## Emiliania huxleyi EMIHUDRAFT_456826 DNA sliding clamp PCNA

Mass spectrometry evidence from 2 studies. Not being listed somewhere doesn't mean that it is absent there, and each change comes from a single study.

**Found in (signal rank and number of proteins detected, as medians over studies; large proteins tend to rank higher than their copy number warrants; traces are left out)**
- cultured cells [#550 of 2300 (2 studies, 440 to 670)]

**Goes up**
- 100 nM HHQ vs DMSO control, in Emiliania huxleyi cultures: 1.6x (n=4)
- 100 ng/ml HHQ vs DMSO vehicle control, in axenic Emiliania huxleyi CCMP2090 cultures: 2.8x (n=4)